katE Catalase HPII, Pseudomonas aeruginosa

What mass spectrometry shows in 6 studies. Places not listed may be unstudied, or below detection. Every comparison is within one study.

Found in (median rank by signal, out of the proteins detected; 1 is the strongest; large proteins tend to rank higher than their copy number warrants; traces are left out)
  cultured cells [no. 1800 of 3800 (6 studies, 530 to 2300)]

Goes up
  Pseudomonas aeruginosa PAO1 cells | 10 µM D3 vs DMSO | 1.5-fold (n=4)

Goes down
  Pseudomonas aeruginosa cultured in LB medium to early stationary phase | oxaborole-resistant mutant 5 vs wild type | 1.9-fold (n=4)
  Pseudomonas aeruginosa cultured in LB medium to early stationary phase | oxaborole-resistant mutant 7 vs wild type | 1.7-fold (n=4)
  Pseudomonas aeruginosa cultured in LB medium to early stationary phase | oxaborole-resistant mutant 10 vs wild type | 2.3-fold (n=4)
  Pseudomonas aeruginosa cultured in LB medium to early stationary phase | oxaborole-resistant mutant 11 vs wild type | 4-fold (n=4)
  Pseudomonas aeruginosa UCBPP-PA14 cells in MOPS minimal medium | transition to carbon starvation (immediately after switch) vs 48 h nitrogen starvation | 1.7-fold (n=4)
  Pseudomonas aeruginosa UCBPP-PA14 cells in MOPS minimal medium | 24 h carbon starvation (after nitrogen starvation) vs 48 h nitrogen starvation | 1.5-fold (n=4)
  Pseudomonas aeruginosa UCBPP-PA14 cells in MOPS minimal medium | nutrient-replete growth vs 48 h nitrogen starvation | 9.8-fold (n=4)